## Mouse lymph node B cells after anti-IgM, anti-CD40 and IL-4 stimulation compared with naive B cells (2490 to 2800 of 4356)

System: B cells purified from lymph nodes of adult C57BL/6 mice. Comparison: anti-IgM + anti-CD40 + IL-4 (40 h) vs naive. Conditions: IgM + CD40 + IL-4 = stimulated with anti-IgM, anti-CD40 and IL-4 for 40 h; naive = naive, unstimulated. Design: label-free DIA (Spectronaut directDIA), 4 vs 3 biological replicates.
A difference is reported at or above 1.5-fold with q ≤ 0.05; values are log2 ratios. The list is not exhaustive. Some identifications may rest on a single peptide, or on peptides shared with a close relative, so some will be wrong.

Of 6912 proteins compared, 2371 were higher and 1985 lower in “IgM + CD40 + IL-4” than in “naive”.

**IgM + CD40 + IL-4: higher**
Acsl3, Fatty acid CoA ligase Acsl3	+1.3
Eif2b5, Translation initiation factor eIF2B subunit epsilon	+1.3
Psmg3, Proteasome assembly chaperone 3	+1.3
Mrpl2, Large ribosomal subunit protein uL2m	+1.3
Eif4enif1, Eukaryotic translation initiation factor 4E transporter	+1.3
Tdrd3, Tudor domain-containing protein 3	+1.3
Rpl19, Large ribosomal subunit protein eL19	+1.3
Ppp4r3b, Serine/threonine-protein phosphatase 4 regulatory subunit 3B	+1.3
Psmf1, Proteasome inhibitor PI31 subunit	+1.3
B4galt1, Beta-1,4-galactosyltransferase 1	+1.3
Vav3, Guanine nucleotide exchange factor VAV3	+1.3
Eif2b3, B1Eukaryotic translation initiation factor 2B, subunit 3	+1.3
Erap1, Endoplasmic reticulum aminopeptidase 1	+1.3
Ube2e1, Ubiquitin-conjugating enzyme E2 E1	+1.3
Rps17, Small ribosomal subunit protein eS17	+1.3
Cdk7, Cyclin-dependent kinase 7	+1.3
Dcaf13, DDB1- and CUL4-associated factor 13	+1.3
Rpl36, Large ribosomal subunit protein eL36	+1.3
Ubl4a, Ubiquitin-like protein 4A	+1.3
Ogfr, Opioid growth factor receptor	+1.3
Rbm43, RNA-binding protein 43	+1.3
Fkbp8, Peptidyl-prolyl cis-trans isomerase FKBP8	+1.3
Eef1a1, Elongation factor 1-alpha 1	+1.3
Rpl11, Large ribosomal subunit protein uL5	+1.3
Rpl35a, Large ribosomal subunit protein eL33	+1.3
Mrps30, Large ribosomal subunit protein mL65	+1.3
Cnbp, CCHC-type zinc finger nucleic acid binding protein	+1.3
Prkra, Interferon-inducible double-stranded RNA-dependent protein kinase activator A	+1.3
Rpl23a, Large ribosomal subunit protein uL23	+1.3
Tor1aip2, Torsin-1A-interacting protein 2	+1.3
Rps27a, Ubiquitin-ribosomal protein eS31 fusion protein	+1.3
Vat1, Synaptic vesicle membrane protein VAT-1 homolog	+1.3
Creld2, Protein disulfide isomerase Creld2	+1.3
Wdr43, WD repeat-containing protein 43	+1.3
Pes1, Pescadillo homolog	+1.3
Mrpl23, Large ribosomal subunit protein uL23m	+1.3
Eif4h, Eukaryotic translation initiation factor 4H	+1.3
Atxn2l, Ataxin-2-like protein	+1.3
Sra1, Steroid receptor RNA activator 1	+1.3
Nat10, RNA cytidine acetyltransferase	+1.3
Ncl, Nucleolin	+1.3
Kdm4a, Lysine-specific demethylase 4A	+1.3
Cyb5b, Cytochrome b5 type B	+1.3
Degs1, Sphingolipid delta(4)-desaturase DES1	+1.3
Mtf1, Metal regulatory transcription factor 1	+1.3
Mrpl58, Large ribosomal subunit protein mL62	+1.3
Pno1, RNA-binding protein PNO1	+1.3
Bop1, Ribosome biogenesis protein BOP1	+1.3
Rpl9, Large ribosomal subunit protein uL6	+1.3
Mrpl18, Large ribosomal subunit protein uL18m	+1.3
Trdmt1, tRNA (cytosine(38)-C(5))-methyltransferase	+1.3
Mrpl53, Large ribosomal subunit protein mL53	+1.3
Eif3b, Eukaryotic translation initiation factor 3 subunit B	+1.3
Rrp7a, Ribosomal RNA-processing protein 7 homolog A	+1.3
Ddx18, ATP-dependent RNA helicase DDX18	+1.3
Mrpl33, Large ribosomal subunit protein bL33m	+1.3
Znf728, Zinc finger protein 728	+1.3
Nkapd1, E9NKAP domain containing 1	+1.3
Sugt1, Protein SGT1 homolog	+1.3
Eif4e2, Eukaryotic translation initiation factor 4E type 2	+1.3
Cmtr2, Cap-specific mRNA (nucleoside-2'-O-)-methyltransferase 2	+1.3
Mrpl44, Large ribosomal subunit protein mL44	+1.3
Csnk1d, Casein kinase I isoform delta	+1.3
Ntmt1, N-terminal Xaa-Pro-Lys N-methyltransferase 1	+1.3
Taf1a, TATA box-binding protein-associated factor RNA polymerase I subunit A	+1.3
Dync1li2, Cytoplasmic dynein 1 light intermediate chain 2	+1.3
Cct7, T-complex protein 1 subunit eta	+1.3
Prmt1, Protein arginine N-methyltransferase 1	+1.3
Mrpl14, Large ribosomal subunit protein uL14m	+1.3
Cct3, T-complex protein 1 subunit gamma	+1.3
Txndc15, Thioredoxin domain-containing protein 15	+1.2
Ckap5, Cytoskeleton-associated protein 5	+1.2
Slc30a1, Proton-coupled zinc antiporter SLC30A1	+1.2
Ptcd3, Small ribosomal subunit protein mS39	+1.2
Mars1, Methionine--tRNA ligase, cytoplasmic	+1.2
Dusp12, Dual specificity protein phosphatase 12	+1.2
Lck, Proto-oncogene tyrosine-protein kinase LCK	+1.2
Katnal2, Katanin p60 ATPase-containing subunit A-like 2	+1.2
Glrx3, Glutaredoxin-3	+1.2
Marf1, Meiosis regulator and mRNA stability factor 1	+1.2
Eif3c, Eukaryotic translation initiation factor 3 subunit C	+1.2
Naa15, N-alpha-acetyltransferase 15, NatA auxiliary subunit	+1.2
Pabpc1, Polyadenylate-binding protein 1	+1.2
Rps18, Small ribosomal subunit protein uS13	+1.2
Ddx51, ATP-dependent RNA helicase DDX51	+1.2
Ireb2, Iron-responsive element-binding protein 2	+1.2
Ddx49, Probable ATP-dependent RNA helicase DDX49	+1.2
Mat2a, S-adenosylmethionine synthase isoform type-2	+1.2
Rps4x, Small ribosomal subunit protein eS4	+1.2
Echdc1, Ethylmalonyl-CoA decarboxylase	+1.2
Rfc5, Replication factor C subunit 5	+1.2
Rpl12, Large ribosomal subunit protein uL11	+1.2
Rps15a, Small ribosomal subunit protein uS8	+1.2
Hspbp1, Hsp70-binding protein 1	+1.2
Tmco4, Transmembrane and coiled-coil domain-containing protein 4	+1.2
Trip4, Activating signal cointegrator 1	+1.2
Clk4, Dual specificity protein kinase CLK4	+1.2
Ice2, Little elongation complex subunit 2	+1.2
Polr3a, B2DNA-directed RNA polymerase subunit	+1.2
Rps3a, Small ribosomal subunit protein eS1	+1.2
Aph1a, Gamma-secretase subunit APH-1A	+1.2
Cyth4, Cytohesin-4	+1.2
Atrx, Transcriptional regulator ATRX	+1.2
Tmem9b, Transmembrane protein 9B	+1.2
Mtf2, Metal-response element-binding transcription factor 2	+1.2
Mrps34, Small ribosomal subunit protein mS34	+1.2
Kifbp, KIF-binding protein	+1.2
Pwp1, Periodic tryptophan protein 1 homolog	+1.2
Nudt5, ADP-sugar pyrophosphatase	+1.2
Ell, RNA polymerase II elongation factor ELL	+1.2
Mrpl46, Large ribosomal subunit protein mL46	+1.2
Wdr3, WD repeat-containing protein 3	+1.2
Trmt112, Multifunctional methyltransferase subunit TRM112-like protein	+1.2
Zfc3h1, B2Zinc finger, C3H1-type containing	+1.2
Ccdc50, Coiled-coil domain-containing protein 50	+1.2
Kars1, Lysine--tRNA ligase	+1.2
Spen, Msx2-interacting protein	+1.2
Crcp, DNA-directed RNA polymerase III subunit RPC9	+1.2
Yipf3, Protein YIPF3	+1.2
Hmgn3, High mobility group nucleosome-binding domain-containing protein 3	+1.2
Cpox, Oxygen-dependent coproporphyrinogen-III oxidase, mitochondrial	+1.2
Tbrg4, FAST kinase domain-containing protein 4	+1.2
Mafg, Transcription factor MafG	+1.2
Nme2, Nucleoside diphosphate kinase B	+1.2
Il2rg, Cytokine receptor common subunit gamma	+1.2
Pdia6, Protein disulfide-isomerase A6	+1.2
Arnt, Aryl hydrocarbon receptor nuclear translocator	+1.2
Uchl5, Ubiquitin carboxyl-terminal hydrolase isozyme L5	+1.2
Eloc, Elongin-C	+1.2
Mrpl1, Large ribosomal subunit protein uL1m	+1.2
Ide, Insulin-degrading enzyme	+1.2
Polr2d, DNA-directed RNA polymerase II subunit RPB4	+1.2
Ptma, Prothymosin alpha	+1.2
Dip2b, Disco-interacting protein 2 homolog B	+1.2
Rpl10a, Large ribosomal subunit protein uL1	+1.2
Ube2r2, Ubiquitin-conjugating enzyme E2 R2	+1.2
Pus10, tRNA pseudouridine synthase Pus10	+1.2
Yars1, Tyrosine--tRNA ligase, cytoplasmic	+1.2
Afg2a, ATPase family gene 2 protein homolog A	+1.2
Rps5, Small ribosomal subunit protein uS7	+1.2
Rbms3, RNA-binding motif, single-stranded-interacting protein 3	+1.2
Bloc1s5, Biogenesis of lysosome-related organelles complex 1 subunit 5	+1.2
Timm50, Mitochondrial import inner membrane translocase subunit TIM50	+1.2
Slx9, Ribosome biogenesis protein SLX9 homolog	+1.2
Fhl3, Four and a half LIM domains protein 3	+1.2
Spout1, 28S rRNA (uridine-N(3))-methyltransferase	+1.2
Ccdc86, Coiled-coil domain-containing protein 86	+1.2
Rps11, Small ribosomal subunit protein uS17	+1.2
Eif3e, Eukaryotic translation initiation factor 3 subunit E	+1.2
Rpl5, Large ribosomal subunit protein uL18	+1.2
Rps10, Small ribosomal subunit protein eS10	+1.2
Parp9, Protein mono-ADP-ribosyltransferase PARP9	+1.2
Oxct1, Succinyl-CoA:3-ketoacid coenzyme A transferase 1, mitochondrial	+1.2
Eif3k, Eukaryotic translation initiation factor 3 subunit K	+1.2
Lman1, Protein ERGIC-53	+1.2

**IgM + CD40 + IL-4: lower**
Gramd2b, GRAM domain-containing protein 2B	-1.3
Jade2, E3 ubiquitin-protein ligase Jade-2	-1.3
Zmynd8, A2Zinc finger, MYND-type containing 8	-1.3
Cdc42se2, CDC42 small effector protein 2	-1.3
Slc9a6, Sodium/hydrogen exchanger 6	-1.3
Mboat7, Membrane-bound acylglycerophosphatidylinositol O-acyltransferase MBOAT7	-1.3
Ngly1, Peptide-N(4)-(N-acetyl-beta-glucosaminyl)asparagine amidase	-1.3
Borcs5, BLOC-1-related complex subunit 5	-1.3
Lasp1, LIM and SH3 domain protein 1	-1.3
Phactr4, Phosphatase and actin regulator 4	-1.3
Hadha, Trifunctional enzyme subunit alpha, mitochondrial	-1.3
Isg20, Interferon-stimulated gene 20 kDa protein	-1.3
Rad23a, UV excision repair protein RAD23 homolog A	-1.3
Hmgxb4, Q80HMG box domain containing 4	-1.3
Crlf3, Cytokine receptor-like factor 3	-1.3
Slc66a3, Solute carrier family 66 member 3	-1.3
Tsc22d4, TSC22 domain family protein 4	-1.3
Pan2, PAN2-PAN3 deadenylation complex catalytic subunit Pan2	-1.3
Hadhb, Trifunctional enzyme subunit beta, mitochondrial	-1.3
P01636, Ig kappa chain V-V region MOPC 149	-1.2
Pcmt1, Protein-L-isoaspartate(D-aspartate) O-methyltransferase	-1.2
Rab19, Ras-related protein Rab-19	-1.2
Cript, Cysteine-rich PDZ-binding protein	-1.2
Uqcr11, Cytochrome b-c1 complex subunit 10	-1.2
Tom1l2, TOM1-like protein 2	-1.2
Acp5, Tartrate-resistant acid phosphatase type 5	-1.2
Rabep2, Rab GTPase-binding effector protein 2	-1.2
Eml2, Echinoderm microtubule-associated protein-like 2	-1.2
Ankrd54, Ankyrin repeat domain-containing protein 54	-1.2
Ndufa4, Cytochrome c oxidase subunit NDUFA4	-1.2
Mbd2, Methyl-CpG-binding domain protein 2	-1.2
Ndufb4, NADH dehydrogenase [ubiquinone] 1 beta subcomplex subunit 4	-1.2
Celf2, CUGBP Elav-like family member 2	-1.2
Snx4, Sorting nexin-4	-1.2
Tmpo, Lamina-associated polypeptide 2, isoforms beta/delta/epsilon/gamma	-1.2
Vps4a, Vacuolar protein sorting-associated protein 4A	-1.2
Cybb, NADPH oxidase 2	-1.2
Hcls1, Hematopoietic lineage cell-specific protein	-1.2
Gpatch11, G patch domain-containing protein 11	-1.2
Abhd11, sn-1-specific diacylglycerol lipase ABHD11	-1.2
Wdr24, GATOR2 complex protein WDR24	-1.2
Dnajb4, DnaJ homolog subfamily B member 4	-1.2
Dus3l, tRNA-dihydrouridine(47) synthase [NAD(P)(+)]-like	-1.2
Ssh2, Protein phosphatase Slingshot homolog 2	-1.2
Cd19, B-lymphocyte antigen CD19	-1.2
Rab15, Ras-related protein Rab-15	-1.2
Rchy1, RING finger and CHY zinc finger domain-containing protein 1	-1.2
Cpt2, Carnitine O-palmitoyltransferase 2, mitochondrial	-1.2
Terf1, Telomeric repeat-binding factor 1	-1.2
Ears2, Nondiscriminating glutamyl-tRNA synthetase EARS2, mitochondrial	-1.2
Cisd3, CDGSH iron-sulfur domain-containing protein 3, mitochondrial	-1.2
Slc44a2, Choline transporter-like protein 2	-1.2
Hexb, Beta-hexosaminidase subunit beta	-1.2
Gabpb1, GA-binding protein subunit beta-1	-1.2
Dgkz, Diacylglycerol kinase zeta	-1.2
Igkv12-41, Immunoglobulin kappa chain variable 12-41	-1.2
Capza1, F-actin-capping protein subunit alpha-1	-1.2
Lyst, Lysosomal-trafficking regulator	-1.2
St14, Suppressor of tumorigenicity 14 protein homolog	-1.2
Eml1, Echinoderm microtubule-associated protein-like 1	-1.2
Utp23, rRNA-processing protein UTP23 homolog	-1.2
Zzef1, Zinc finger ZZ-type and EF-hand domain-containing protein 1	-1.2
Dmac2l, ATP synthase subunit s, mitochondrial	-1.2
Ercc4, DNA repair endonuclease XPF	-1.2
Tprg1l, Tumor protein p63-regulated gene 1-like protein	-1.2
Ncf2, Neutrophil cytosol factor 2	-1.2
Impa1, Inositol monophosphatase 1	-1.2
Pdlim7, PDZ and LIM domain protein 7	-1.2
Krit1, Krev interaction trapped protein 1	-1.2
Gmeb2, Glucocorticoid modulatory element-binding protein 2	-1.2
Cds2, Phosphatidate cytidylyltransferase 2	-1.2
Stk26, Serine/threonine-protein kinase 26	-1.2
Nherf1, Na(+)/H(+) exchange regulatory cofactor NHE-RF1	-1.2
Elmo1, Engulfment and cell motility protein 1	-1.2
Prdm1, PR domain zinc finger protein 1	-1.2
Osgep, tRNA N6-adenosine threonylcarbamoyltransferase	-1.2
Arl14ep, ARL14 effector protein	-1.2
Ist1, IST1 homolog	-1.2
Numa1, Nuclear mitotic apparatus protein 1	-1.2
Armc10, Armadillo repeat-containing protein 10	-1.2
Ebag9, Receptor-binding cancer antigen expressed on SiSo cells	-1.2
Cisd2, CDGSH iron-sulfur domain-containing protein 2	-1.2
Mob2, MOB kinase activator 2	-1.2
H4c1, Histone H4	-1.2
Sp2, Transcription factor Sp2	-1.2
Apbb1ip, Amyloid beta A4 precursor protein-binding family B member 1-interacting protein	-1.2
Hint2, Adenosine 5'-monophosphoramidase HINT2	-1.2
Tpm2, Tropomyosin beta chain	-1.2
Arpc1b, Actin-related protein 2/3 complex subunit 1B	-1.2
Tax1bp3, Tax1-binding protein 3	-1.2
Crot, Peroxisomal carnitine O-octanoyltransferase	-1.2
Derpc, Decreased expression in renal and prostate cancer protein	-1.2
Terf2ip, Telomeric repeat-binding factor 2-interacting protein 1	-1.2
Pstpip1, Proline-serine-threonine phosphatase-interacting protein 1	-1.2
Slc50a1, Sugar transporter SWEET1	-1.2
Spin1, Spindlin-1	-1.2
Dhx58, ATP-dependent RNA helicase DHX58	-1.2
Sod2, Superoxide dismutase [Mn], mitochondrial	-1.2
Tmsb10, Thymosin beta-10	-1.2
P01665, Ig kappa chain V-III region PC 7043	-1.2
Psmb10, Proteasome subunit beta type-10	-1.2
Vps26c, Vacuolar protein sorting-associated protein 26C	-1.2
Itpr1, Inositol 1,4,5-trisphosphate-gated calcium channel ITPR1	-1.2
Pcnt, Pericentrin	-1.2
Zer1, Protein zer-1 homolog	-1.2
Clic1, Chloride intracellular channel protein 1	-1.2
Hacd2, Very-long-chain (3R)-3-hydroxyacyl-CoA dehydratase 2	-1.2
Ap5b1, AP-5 complex subunit beta-1	-1.2
Cap1, Adenylyl cyclase-associated protein 1	-1.2
Ube2i, SUMO-conjugating enzyme UBC9	-1.2
Fah, Fumarylacetoacetase	-1.2
Ugp2, UTP--glucose-1-phosphate uridylyltransferase	-1.2
Igkv5-48, Immunoglobulin kappa variable 5-48	-1.2
Pnp, Purine nucleoside phosphorylase	-1.2
Tmem260, Protein O-mannosyl-transferase TMEM260	-1.2
Rfx1, MHC class II regulatory factor RFX1	-1.2
As3mt, Arsenite methyltransferase	-1.2
Tmem143, Transmembrane protein 143	-1.2
Synj1, Synaptojanin-1	-1.2
Gps2, G protein pathway suppressor 2	-1.2
Ap1g2, AP-1 complex subunit gamma-like 2	-1.2
Bcl11a, BCL11 transcription factor A	-1.2
Sephs1, Selenide, water dikinase 1	-1.2
Fchsd2, F-BAR and double SH3 domains protein 2	-1.2
Acbd5, Acyl-CoA-binding domain-containing protein 5	-1.2
Nadsyn1, Glutamine-dependent NAD(+) synthetase	-1.2
Wbp2, WW domain-binding protein 2	-1.2
Ighv1-18, A0A0A6Immunoglobulin heavy variable V1-18	-1.1
P33monox, Putative monooxygenase p33MONOX	-1.1
Coro1b, Coronin-1B	-1.1
Cdk5rap2, CDK5 regulatory subunit-associated protein 2	-1.1
Ppp1r21, Protein phosphatase 1 regulatory subunit 21	-1.1
Wdr44, WD repeat-containing protein 44	-1.1
Ptms, Parathymosin	-1.1
Tor1b, Torsin-1B	-1.1
Mndal, Myeloid cell nuclear differentiation antigen-like protein	-1.1
S100a11, Protein S100-A11	-1.1
Elf2, ETS-related transcription factor Elf-2	-1.1
Znf263, Zinc finger protein 263	-1.1
Dnajc9, DnaJ homolog subfamily C member 9	-1.1
Mtm1, Myotubularin	-1.1
Arpc2, Actin-related protein 2/3 complex subunit 2	-1.1
Myo1c, Unconventional myosin-Ic	-1.1
Hacd3, Very-long-chain (3R)-3-hydroxyacyl-CoA dehydratase 3	-1.1
Rnase6, Ribonuclease K6	-1.1
Mapk3, Mitogen-activated protein kinase 3	-1.1
Iglc1, Ig lambda-1 chain C region	-1.1
Acta1, Actin, alpha skeletal muscle	-1.1
Pfn1, Profilin-1	-1.1
Inppl1, Phosphatidylinositol 3,4,5-trisphosphate 5-phosphatase 2	-1.1
Washc4, WASH complex subunit 4	-1.1
Meak7, MTOR-associated protein MEAK7	-1.1
Ctcf, Transcriptional repressor CTCF	-1.1
Apex1, DNA repair nuclease/redox regulator APEX1	-1.1
H2az1/H2az2, Histone H2A.Z	-1.1
Prex1, Phosphatidylinositol 3,4,5-trisphosphate-dependent Rac exchanger 1 protein	-1.1